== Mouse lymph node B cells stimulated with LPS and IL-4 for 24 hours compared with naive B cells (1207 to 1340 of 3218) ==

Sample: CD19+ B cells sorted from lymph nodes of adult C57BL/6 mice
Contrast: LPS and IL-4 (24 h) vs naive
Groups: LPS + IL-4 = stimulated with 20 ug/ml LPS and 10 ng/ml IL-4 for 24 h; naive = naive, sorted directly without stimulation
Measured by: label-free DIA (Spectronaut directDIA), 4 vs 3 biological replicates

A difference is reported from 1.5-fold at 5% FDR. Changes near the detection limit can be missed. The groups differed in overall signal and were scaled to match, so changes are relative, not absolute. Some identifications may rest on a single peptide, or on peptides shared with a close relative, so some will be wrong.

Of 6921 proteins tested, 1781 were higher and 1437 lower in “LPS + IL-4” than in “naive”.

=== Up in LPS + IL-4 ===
Gclm: 2.9×; Npc2: 2.9×; Nars1: 2.9×; Zbtb38: 2.9×; Slfn1: 2.9×; Rpl13: 2.9×; Rpl19: 2.9×; Nsun4: 2.9×; Naa10: 2.9×; Btbd1: 2.9×.
Pdcd11: 2.8×; Riok1: 2.8×; Nedd4: 2.8×; Nol6: 2.8×; Znf598: 2.8×; Antkmt: 2.8×; Pa2g4: 2.8×; Ythdf2: 2.8×; Oxa1l: 2.8×; Nup62: 2.8×.
Abcc1: 2.8×; Wdr77: 2.8×; Dnajb12: 2.8×; Rrp15: 2.8×; Neurl4: 2.8×; Mtg2: 2.8×; Nsd1: 2.8×; Hivep1: 2.8×; Tbl3: 2.8×; Serbp1: 2.8×.
Baiap2: 2.8×; Pld3: 2.8×; Minpp1: 2.8×; Eif4g1: 2.8×; Eef1a1: 2.8×; Slamf6: 2.8×; Ddx49: 2.8×; Rpap2: 2.8×; Nfx1: 2.8×; Katna1: 2.8×.
Hsd17b7: 2.8×; Rrp12: 2.8×; Etv3: 2.8×; Prkci: 2.8×; Cdk2ap1: 2.8×; Mrto4: 2.7×; Htatip2: 2.7×; Ptar1: 2.7×; Grwd1: 2.7×; Wdr26: 2.7×.
Pms2: 2.7×; Pabpc4: 2.7×; Heatr1: 2.7×; Actn3: 2.7×; Topbp1: 2.7×; Dock10: 2.7×; Eif3i: 2.7×; Sft2d3: 2.7×; Cinp: 2.7×; Zbed5: 2.7×.
H2-Aa: 2.7×; Rps20: 2.7×; Rps10: 2.7×; Znhit2: 2.7×; Stmn1: 2.7×; Pola1: 2.7×; Eaf1: 2.7×.

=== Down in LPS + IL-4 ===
Vim: 2.2×; Arl2bp: 2.2×; Uncharacterized protein KIAA0930 homolog (Q3UE31): 2.2×; Pdpr: 2.2×; Qrich1: 2.2×; Ogg1: 2.2×; L3mbtl3: 2.2×; Parp1: 2.2×; Nectin1: 2.2×; Nucks1: 2.2×; Lactb: 2.2×; Vrk3: 2.2×; Plgrkt: 2.2×; Cutc: 2.2×; Hivep2: 2.2×; Tubgcp6: 2.2×; Gmfb: 2.2×; Fech: 2.2×; Ssh2: 2.2×; Ostm1: 2.2×; F13b: 2.2×; Fam32a: 2.2×; Lyst: 2.2×; Tax1bp3: 2.2×; Runx1: 2.2×; Mynn: 2.2×; Prkcb: 2.2×; Pcyox1: 2.2×; Pitpnm1: 2.2×; Trim24: 2.2×.
Brwd1: 2.2×; Adcy7: 2.2×; Sfxn3: 2.2×; Mgmt: 2.2×; Klf2: 2.2×; Dffa: 2.2×; Ripor2: 2.2×; Plcb2: 2.2×; Gabpb1: 2.2×; Ccdc71: 2.2×; Erh: 2.2×; Stxbp5: 2.2×; Wipi2: 2.2×; Cnst: 2.2×; Sri: 2.2×; Rbp4: 2.2×; St14: 2.2×; Mdp1: 2.2×; Mzt2: 2.2×; Bphl: 2.1×; Def6: 2.1×; Pld4: 2.1×; Atg16l2: 2.1×; Lage3: 2.1×; Btla: 2.1×; Atp8a1: 2.1×; Tmod3: 2.1×; Ptgr3: 2.1×; Ighv1-69: 2.1×; Wdr91: 2.1×.
Rad23a: 2.1×; Irak3: 2.1×; Bach2: 2.1×; Gimap1: 2.1×; Abca3: 2.1×; Irf2: 2.1×; Tbc1d8b: 2.1×.